Probable leucine-rich repeat receptor-like serine/threonine-protein kinase At3g14840 (LRR-RLK) in Arabidopsis thaliana

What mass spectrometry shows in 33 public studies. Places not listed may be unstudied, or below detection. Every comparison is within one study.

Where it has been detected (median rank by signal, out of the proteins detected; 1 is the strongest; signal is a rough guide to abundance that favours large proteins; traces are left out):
  leaf epidermis [#1500 of 3700 (1 study)]
  leaf epidermis (Arabidopsis thaliana with Fusarium graminearum) [#1700 of 3600 (1 study)]
  leaf [#1600 of 3100 (5 studies, 730 to 2000)]
  root [#2300 of 6600 (5 studies, 1700 to 3100)]
  rosette [#2400 of 4600 (2 studies, 2300 to 2500)]
  shoot [#2300 of 4100 (4 studies, 1500 to 2700)]
  whole plant [#2600 of 4600 (5 studies, 1800 to 3300)]
  seedling [#2700 of 4500 (8 studies, middle half 2300 to 3100)]
  seed [#5100 of 7800 (1 study)]

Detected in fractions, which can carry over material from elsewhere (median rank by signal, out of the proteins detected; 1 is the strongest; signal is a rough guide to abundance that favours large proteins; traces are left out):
  root, plasma membrane [#320 of 4800 (1 study)]

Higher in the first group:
  leaves of Arabidopsis thaliana | amiNAA10 knockdown vs wild type | 1.8x (n=3)
  leaves of 28-day-old Arabidopsis thaliana plants | pNHP1 line vs wild type | 3.1x (n=3)
  leaves of 28-day-old Arabidopsis thaliana plants | pNHP2 line vs wild type | 3x (n=3)
  12-day-old Arabidopsis thaliana seedlings | snap33-1 mutant vs wild type | 2x (n=3)

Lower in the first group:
  seeds of Arabidopsis thaliana accession Cvi-0 vs seeds of Arabidopsis thaliana accession Col-0 | Cvi-0 vs Col-0, imbibed seeds, polysomal fraction | 8.5x (n=3)
  Arabidopsis thaliana plants | carbon starvation vs control with carbon, in atg5 knockout | 2.4x (n=4)
  Arabidopsis thaliana plants | carbon starvation vs control with carbon, in atg8 nine-gene mutant | 2.5x (n=4)